Protein content of sour cream and its lactic starter (rows 1–198 of 396)

Sour cream is cream fermented by lactic acid bacteria, mainly Lactococcus lactis. Cream is enriched in milk fat globules, which are wrapped in a membrane derived from mammary epithelial cells. The product was lysed whole and searched against the cattle proteome and those of the starter bacteria.

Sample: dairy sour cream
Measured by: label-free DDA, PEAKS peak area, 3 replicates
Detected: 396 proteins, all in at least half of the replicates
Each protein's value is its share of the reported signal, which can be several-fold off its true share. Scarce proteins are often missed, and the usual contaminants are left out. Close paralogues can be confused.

Alpha-S1-casein (CSN1S1) from Bos taurus [650000 ppm]
Alpha-S2-casein (CSN1S2) from Bos taurus [110000 ppm]
Beta-lactoglobulin (LGB) from Bos taurus [66000 ppm]
Kappa-casein (CSN3) from Bos taurus [46000 ppm]
Alpha-lactalbumin (LALBA) from Bos taurus [38000 ppm]
Beta-casein (CSN2) from Bos taurus [14000 ppm]
Butyrophilin subfamily 1 member A1 (BTN1A1) from Bos taurus [14000 ppm]
Milk fat globule EGF and factor V/VIII domain containing (MFGE8) from Bos taurus [11000 ppm]
Glycosylation-dependent cell adhesion molecule 1 (GLYCAM1) from Bos taurus [9900 ppm]
Albumin (ALB) from Bos taurus [7600 ppm]
Xanthine dehydrogenase/oxidase (XDH) from Bos taurus [5200 ppm]
Lactotransferrin (LTF) from Bos taurus [4900 ppm]
Ig-like domain-containing protein (A0A3Q1M3L6) from Bos taurus [4400 ppm]
Perilipin (PLIN2) from Bos taurus [4200 ppm]
Polymeric immunoglobulin receptor (PIGR) from Bos taurus [1600 ppm]
Fatty acid-binding protein, heart (FABP3) from Bos taurus [1000 ppm]
ATP binding cassette subfamily G member 2 (ABCG2) from Bos taurus [1000 ppm]
Lactoperoxidase (LPO) from Bos taurus [840 ppm]
Ig-like domain-containing protein (G5E5T5) from Bos taurus [650 ppm]
Lipoprotein lipase (LPL) from Bos taurus [590 ppm]
Ig-like domain-containing protein (G3N0V0) from Bos taurus [580 ppm]
Complement C3 (C3) from Bos taurus [490 ppm]
Platelet glycoprotein 4 (CD36) from Bos taurus [320 ppm]
Serotransferrin (TF) from Bos taurus [300 ppm]
Angiogenin-1 (ANG1) from Bos taurus [280 ppm]
Alpha-2-glycoprotein 1 zinc-binding (AZGP1) from Bos taurus [270 ppm]
Solute carrier family 34 member 2 (SLC34A2) from Bos taurus [260 ppm]
Nucleobindin-1 (NUCB1) from Bos taurus [250 ppm]
Elongation factor Tu (tuf) from Lactococcus lactis [240 ppm]
Ig-like domain-containing protein (A0A3Q1M3U5) from Bos taurus [230 ppm]
Fatty acid synthase (FASN) from Bos taurus [220 ppm]
Ig-like domain-containing protein (A0A3Q1LRW4) from Bos taurus [220 ppm]
Beta-2-microglobulin (A0A3Q1MU93) from Bos taurus [210 ppm]
CIDEA protein (CIDEA) from Bos taurus [210 ppm]
Glyceraldehyde-3-phosphate dehydrogenase (LACR_2555) from Lactococcus lactis [200 ppm]
Glycoprotein 2 (GP2) from Bos taurus [190 ppm]
Tagatose 1 6-diphosphate aldolase (lacD) from Lactococcus lactis [180 ppm]
Ribonuclease 4 (RNASE4) from Bos taurus [150 ppm]
Ig-like domain-containing protein (F1MH40) from Bos taurus [140 ppm]
fructose-bisphosphate aldolase (LACR_2168) from Lactococcus lactis [140 ppm]
Enolase 1 (eno1) from Lactococcus lactis [140 ppm]
Ribonuclease pancreatic (RNASE1) from Bos taurus [110 ppm]
Lipocalin/cytosolic fatty-acid binding domain-containing protein (LOC100848610) from Bos taurus [110 ppm]
NPC intracellular cholesterol transporter 2 (NPC2) from Bos taurus [110 ppm]
Secreted phosphoprotein 1 (SPP1) from Bos taurus [100 ppm]
Pyruvate kinase (LACR_1456) from Lactococcus lactis [99 ppm]
Beta-1,4-galactosyltransferase 1 (B4GALT1) from Bos taurus [91 ppm]
Peptidyl-prolyl cis-trans isomerase A (PPIA) from Bos taurus [90 ppm]
Cysteine-rich secretory protein 2 (CRISP3) from Bos taurus [90 ppm]
HHIP like 2 (HHIPL2) from Bos taurus [84 ppm]
DNA-binding protein HU (hup) from Lactococcus lactis [82 ppm]
Ras-related protein Rab-18 (RAB18) from Bos taurus [76 ppm]
Prostaglandin-H2 D-isomerase (PTGDS) from Bos taurus [73 ppm]
Chaperone protein DnaK (dnaK) from Lactococcus lactis [71 ppm]
Glyceraldehyde-3-phosphate dehydrogenase (gap) from Lactococcus lactis [64 ppm]
Monocyte differentiation antigen CD14 (CD14) from Bos taurus [62 ppm]
Fibroblast growth factor-binding protein 1 (FGFBP1) from Bos taurus [61 ppm]
Apolipoprotein A-I (APOA1) from Bos taurus [59 ppm]
Secretoglobin family 1D member (SCGB1D) from Bos taurus [58 ppm]
CD9 antigen (CD9) from Bos taurus [56 ppm]
5'-nucleotidase (NT5E) from Bos taurus [52 ppm]
Chaperonin GroEL (groEL) from Lactococcus lactis [49 ppm]
Neutral endopeptidase (pepO) from Lactococcus lactis [49 ppm]
Sodium/nucleoside cotransporter (SLC28A3) from Bos taurus [46 ppm]
Cellular repressor of E1A stimulateds 1 (CREG1) from Bos taurus [43 ppm]
Histatherin (HSTN) from Bos taurus [43 ppm]
Long-chain-fatty-acid--CoA ligase (ACSL1) from Bos taurus [43 ppm]
Sulfhydryl oxidase (QSOX1) from Bos taurus [40 ppm]
ABC-type oligopeptide transport system periplasmic component (LACR_0390) from Lactococcus lactis [37 ppm]
Alpha-1-acid glycoprotein (agp) from Bos taurus [37 ppm]
Vitamin D-binding protein (GC) from Bos taurus [37 ppm]
Galactose-6-phosphate isomerase subunit LacB (lacB) from Lactococcus lactis [36 ppm]
Actin, cytoplasmic 2 (ACTG1) from Bos taurus [33 ppm]
Isocitrate dehydrogenase (IDH1) from Bos taurus [30 ppm]
Transthyretin (TTR) from Bos taurus [29 ppm]
Nucleobindin 2 (NUCB2) from Bos taurus [28 ppm]
Isoleucine--tRNA ligase (ileS) from Lactococcus lactis [28 ppm, found in 2 of 3]
Polyubiquitin-B (UBB) from Bos taurus [27 ppm]
Alkyl hydroperoxide reductase C (LACR_0383) from Lactococcus lactis [27 ppm]
Ig-like domain-containing protein (LOC100847119) from Bos taurus [27 ppm]
Clusterin (CLU) from Bos taurus [27 ppm]
Cathelicidin-1 (CATHL1) from Bos taurus [27 ppm]
Elongation factor G (fusA) from Lactococcus lactis [27 ppm]
Immunoglobulin J chain (JCHAIN) from Bos taurus [26 ppm]
Folate receptor alpha (FOLR1) from Bos taurus [26 ppm]
O-acetylhomoserine sulfhydrolase (LACR_0068) from Lactococcus lactis [23 ppm]
Ig-like domain-containing protein (G3MXG6) from Bos taurus [23 ppm]
Elongation factor 1-alpha 1 (EEF1A1) from Bos taurus [23 ppm]
Alpha-1-antiproteinase (SERPINA1) from Bos taurus [22 ppm]
Ectonucleotide pyrophosphatase/phosphodiesterase family member 3 (ENPP3) from Bos taurus [22 ppm]
Cyclopropane-fatty-acyl-phospholipid synthase (LACR_2162) from Lactococcus lactis [22 ppm]
Ig-like domain-containing protein (A0A3Q1LPG0) from Bos taurus [21 ppm]
Small ribosomal subunit protein uS2 (rpsB) from Lactococcus lactis [21 ppm]
Cystatin-C (CST3) from Bos taurus [20 ppm]
ATPase family associated with various cellular activities (AAA) (HMPREF0555_1825) from Leuconostoc mesenteroides [20 ppm]
Serpin family G member 1 (SERPING1) from Bos taurus [20 ppm]
L-lactate dehydrogenase 1 (ldh1) from Lactococcus lactis [20 ppm]
Aminopeptidase (LACR_0341) from Lactococcus lactis [19 ppm]
Triosephosphate isomerase (tpiA) from Lactococcus lactis [19 ppm]
30S ribosomal protein S1 (rpsA) from Lactococcus lactis [19 ppm]
Small ribosomal subunit protein uS4 (rpsD) from Lactococcus lactis [19 ppm]
Large ribosomal subunit protein uL2 (rplB) from Lactococcus lactis [17 ppm]
Alpha-2-HS-glycoprotein (AHSG) from Bos taurus [17 ppm]
Large ribosomal subunit protein uL4 (rplD) from Lactococcus lactis [17 ppm]
Terpene cyclase/mutase family member (LSS) from Bos taurus [16 ppm]
Fibrinogen gamma-B chain (FGG) from Bos taurus [16 ppm]
Superoxide dismutase (LACR_0458) from Lactococcus lactis [15 ppm]
Large ribosomal subunit protein uL5 (rplE) from Lactococcus lactis [15 ppm]
O-acetylhomoserine aminocarboxypropyltransferase/cysteine synthase (D8K17_00455) from Lactococcus lactis [15 ppm]
Glucose-6-phosphate isomerase (pgi) from Lactococcus lactis [14 ppm]
Peptidoglycan recognition protein 1 (PGLYRP1) from Bos taurus [14 ppm]
ATP synthase subunit alpha (atpA) from Lactococcus lactis [14 ppm]
1-acyl-sn-glycerol-3-phosphate acyltransferase alpha (AGPAT1) from Bos taurus [14 ppm]
CD59 molecule (CD59) from Bos taurus [14 ppm]
Lipocalin 2 (LCN2) from Bos taurus [14 ppm]
Large ribosomal subunit protein uL22 (rplV) from Lactococcus lactis [14 ppm]
Guanine nucleotide-binding protein G(I)/G(S)/G(T) subunit beta-1 (GNB1) from Bos taurus [14 ppm, found in 2 of 3]
Complement factor B (CFB) from Bos taurus [14 ppm]
Trigger factor (tig) from Lactococcus lactis [14 ppm]
Small ribosomal subunit protein uS3 (rpsC) from Lactococcus lactis [13 ppm]
Galactose-6-phosphate isomerase subunit LacA (lacA) from Lactococcus lactis [13 ppm]
Chaperone protein DnaK (dnaK) from Leuconostoc mesenteroides [13 ppm]
Cation-transporting ATPase (ATP13A4) from Bos taurus [12 ppm]
2,3-bisphosphoglycerate-dependent phosphoglycerate mutase (gpmA) from Lactococcus lactis [12 ppm]
Galactose-6-phosphate isomerase lacA subunit (LACR_D06) from Lactococcus lactis [12 ppm]
ATP synthase subunit beta (atpD) from Lactococcus lactis [12 ppm]
Selenoprotein F (SELENOF) from Bos taurus [11 ppm]
Ig-like domain-containing protein (A0A3Q1LJT1) from Bos taurus [11 ppm]
Beta-2-glycoprotein 1 (APOH) from Bos taurus [11 ppm]
Large ribosomal subunit protein uL11 (rplK) from Lactococcus lactis [10 ppm]
NADH-cytochrome b5 reductase 3 (CYB5R3) from Bos taurus [10 ppm]
Cell division control protein 42 homolog (CDC42) from Bos taurus [10 ppm]
Cysteine-rich secretory protein LCCL domain-containing 2 (CRISPLD2) from Bos taurus [10 ppm]
3beta-hydroxysteroid 3-dehydrogenase (HSD17B7) from Bos taurus [9.9 ppm]
Putative adhesin domain-containing protein (LACR_2166) from Lactococcus lactis [9.8 ppm, found in 2 of 3]
Glutathione hydrolase (GGT1) from Bos taurus [9.7 ppm]
6-phospho-beta-galactosidase (lacG) from Lactococcus lactis [9.6 ppm]
Small ribosomal subunit protein uS7 (rpsG) from Lactococcus lactis [9.5 ppm]
Rac family small GTPase 1 (RAC1) from Bos taurus [9.5 ppm]
Inosine-5'-monophosphate dehydrogenase (guaB) from Lactococcus lactis [9.4 ppm]
Large ribosomal subunit protein bL19 (rplS) from Lactococcus lactis [9.4 ppm]
Small ribosomal subunit protein uS5 (rpsE) from Lactococcus lactis [9.1 ppm]
Fibrinogen beta chain (FGB) from Bos taurus [9.1 ppm]
Phosphocarrier protein HPr (LACR_0103) from Lactococcus lactis [9 ppm]
Chaperonin GroEL (groL) from Leuconostoc mesenteroides [8.9 ppm]
Mucin-1 (MUC1) from Bos taurus [8.7 ppm]
Small COPII coat GTPase SAR1A (SAR1A) from Bos taurus [8.5 ppm]
Elongation factor Ts (tsf) from Lactococcus lactis [8.4 ppm]
Annexin A5 (ANXA5) from Bos taurus [8.4 ppm]
PTS system mannose-specific EIIAB component (LACR_1863) from Lactococcus lactis [8 ppm]
Chaperone protein ClpB (clpB) from Lactococcus lactis [8 ppm]
Large ribosomal subunit protein uL13 (rplM) from Lactococcus lactis [8 ppm]
Oligopeptide ABC transporter periplasmic oligopeptide-binding protein OppA (FTN78_p050002) from Lactococcus lactis [7.8 ppm]
Glucosidase II alpha subunit (GANAB) from Bos taurus [7.8 ppm]
Large ribosomal subunit protein uL30 (rpmD) from Lactococcus lactis [7.7 ppm]
45 kDa calcium-binding protein (SDF4) from Bos taurus [7.6 ppm]
Ig-like domain-containing protein (A0A3Q1LZ90) from Bos taurus [7.6 ppm]
Lipoprotein (LACR_0360) from Lactococcus lactis [7.5 ppm]
Small ribosomal subunit protein uS15 (rpsO) from Lactococcus lactis [7.5 ppm]
Vesicle amine transport 1 (VAT1) from Bos taurus [7.4 ppm]
TIMP metallopeptidase inhibitor 3 (TIMP3) from Bos taurus [7.4 ppm]
Mucin 15 cell surface associated (MUC15) from Bos taurus [7.3 ppm, found in 2 of 3]
S100 calcium binding protein A9 (S100A9) from Bos taurus [7.3 ppm]
Apolipoprotein A4 (APOA4) from Bos taurus [7.3 ppm]
Membrane cofactor protein (CD46) from Bos taurus [7.3 ppm]
ATP-dependent 6-phosphofructokinase (pfkA) from Lactococcus lactis [7.3 ppm]
Large ribosomal subunit protein bL17 (rplQ) from Lactococcus lactis [7.1 ppm]
Perilipin (PLIN3) from Bos taurus [7 ppm]
Ig-like domain-containing protein (A0A3Q1LUE9) from Bos taurus [6.8 ppm]
Fibrinogen alpha chain (FGA) from Bos taurus [6.6 ppm]
Heat shock cognate 71 kDa protein (HSPA8) from Bos taurus [6.6 ppm]
Synaptosomal-associated protein (SNAP23) from Bos taurus [6.6 ppm]
Small ribosomal subunit protein uS11 (rpsK) from Lactococcus lactis [6.5 ppm]
S-adenosylmethionine synthase (metK) from Lactococcus lactis [6.5 ppm]
Xaa-Pro dipeptidyl-peptidase (pepX) from Lactococcus lactis [6.4 ppm]
Oligopeptide-binding protein OppA (oppA) from Lactococcus lactis [6.3 ppm]
Antithrombin-III (SERPINC1) from Bos taurus [6.1 ppm]
Alpha-1B-glycoprotein (A1BG) from Bos taurus [6.1 ppm, found in 2 of 3]
Small ribosomal subunit protein uS8 (rpsH) from Lactococcus lactis [5.9 ppm]
Granulin (GRN) from Bos taurus [5.8 ppm]
Phosphoenolpyruvate-protein phosphotransferase (LACR_0104) from Lactococcus lactis [5.7 ppm]
STOM protein (STOM) from Bos taurus [5.4 ppm]
Ras-related protein Rap-1b (RAP1B) from Bos taurus [5.4 ppm]
Large ribosomal subunit protein uL15 (rplO) from Lactococcus lactis [5.4 ppm]
Protein OS-9 (OS9) from Bos taurus [5.4 ppm, found in 2 of 3]
Universal stress protein UspA related nucleotide-binding protein (LACR_2541) from Lactococcus lactis [5.3 ppm]
Apolipoprotein E (APOE) from Bos taurus [5.3 ppm]
Large ribosomal subunit protein uL16 (rplP) from Lactococcus lactis [5.3 ppm]
Phosphoglycerate kinase (pgk) from Lactococcus lactis [5.2 ppm]
Histone H4 (LOC115945178) from Bos taurus [5.2 ppm]
Uncharacterized protein (LOC104975830) from Bos taurus [5.1 ppm]
Ezrin (EZR) from Bos taurus [5.1 ppm]
CD81 antigen (CD81) from Bos taurus [5 ppm]
Odorant-binding protein-like (MGC151921) from Bos taurus [5 ppm]
Glyceraldehyde-3-phosphate dehydrogenase (FTN78_chr0209) from Lactococcus lactis [5 ppm]
Prosaposin (PSAP) from Bos taurus [4.9 ppm]
Small ribosomal subunit protein uS10 (rpsJ) from Lactococcus lactis [4.9 ppm]
Oligopeptide transport ATP-binding protein OppF (oppF) from Lactococcus lactis [4.9 ppm]

Besides caseins and whey proteins, fat globule membrane proteins are prominent: butyrophilin, lactadherin (MFGE8), xanthine oxidoreductase, perilipin-2, CD36, ABCG2 and CIDEA, fitting a fat-rich product. Lactococcus contributes elongation factor Tu, glycolytic enzymes and tagatose-1,6-diphosphate aldolase.